Title: CAPZA1 (F-actin-capping protein subunit alpha-1), Sus scrofa [A0PFK5]

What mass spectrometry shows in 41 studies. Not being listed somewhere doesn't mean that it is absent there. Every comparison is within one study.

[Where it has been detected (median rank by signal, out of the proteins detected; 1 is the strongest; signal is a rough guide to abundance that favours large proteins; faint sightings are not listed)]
pancreatic ductal organoids [#210 of 8300 (1 study)]
lung [#260 of 4600 (1 study)]
airway leukocytes [#190 of 2400 (1 study)]
lung [#310 of 4200 (2 studies, 210 to 400)]
peripheral blood mononuclear cells [#270 of 2800 (1 study)]
lung upper lobe [#280 of 2900 (1 study)]
lung lower lobe [#290 of 3200 (1 study)]
IPEC-J2 cells [#280 of 2000 (1 study)]
endometrium [#440 of 5100 (1 study)]
distal colon [#370 of 3200 (1 study)]
pancreas [#580 of 6500 (2 studies, 270 to 890)]
IPEC-J2 cells (Sus scrofa with Salmonella enterica) [#330 of 2100 (1 study)]
jejunum [#280 of 1300 (1 study)]
muscle satellite cells [#420 of 2700 (1 study)]
jejunum (Sus scrofa domesticus with Porcine epidemic diarrhea virus) [#300 of 1300 (1 study)]
anterior pituitary cells [#690 of 6400 (1 study)]
ileum [#540 of 3300 (1 study)]
stomach fundus [#480 of 2400 (1 study)]
jejunum [#590 of 3500 (1 study)]
caudate nucleus [#710 of 5100 (1 study)]
liver [#630 of 3700 (2 studies, 560 to 700)]
kidney [#620 of 3300 (1 study)]
stomach pylorus [#590 of 3000 (1 study)]
proximal colon [#690 of 3500 (1 study)]
cecum [#700 of 3500 (1 study)]
small intestine submucosa [#440 of 1300 (1 study)]
cerebral cortex [#820 of 4600 (1 study)]
glomerulus [#470 of 1400 (1 study)]
blood plasma [#410 of 1000 (1 study)]
artery [#600 of 2100 (1 study)]
fermented sausage (Sus scrofa with Lactococcus lactis) [#600 of 1900 (1 study)]
longissimus dorsi muscle [#1100 of 5100 (1 study)]
breast [#740 of 2200 (1 study)]
pituitary gland [#1300 of 6400 (1 study)]
skeletal muscle [#870 of 2600 (2 studies, 790 to 960)]
adenohypophysis [#990 of 2600 (1 study)]
liver [#780 of 1500 (1 study)]
oocytes [#900 of 1700 (1 study)]
vocal fold [#950 of 1600 (1 study)]
duodenum [#1500 of 3500 (1 study)]
heart [#910 of 1400 (1 study)]
heart [#1100 of 2000 (2 studies)]
granulosa cells [#1600 of 3700 (2 studies, 1400 to 1700)]
right atrium [#1900 of 5200 (1 study)]
skeletal muscle (upper arm) [#1100 of 1600 (1 study)]
heart left ventricle [#1700 of 3500 (1 study)]
sperm [#1200 of 1800 (1 study)]
right ventricle [#2200 of 5000 (1 study)]
left atrium [#2200 of 5200 (1 study)]
left ventricle [#2200 of 5000 (1 study)]

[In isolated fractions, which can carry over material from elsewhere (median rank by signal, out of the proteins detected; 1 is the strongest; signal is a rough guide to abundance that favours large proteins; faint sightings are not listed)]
small intestine, decellularized extracellular matrix [#120 of 730 (1 study)]
kidney, cytosol [#250 of 1600 (1 study)]
seminal plasma, extracellular vesicles [#360 of 1700 (2 studies, 190 to 530)]
liver, microsomes [#380 of 1800 (1 study)]
artery, decellularized extracellular matrix [#640 of 2400 (1 study)]

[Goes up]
Duchenne muscular dystrophy model (DMD exon 52 deletion) vs wild type [skeletal muscle (tibialis cranialis) of 3.5-month-old pigs]: 1.6x (n=3)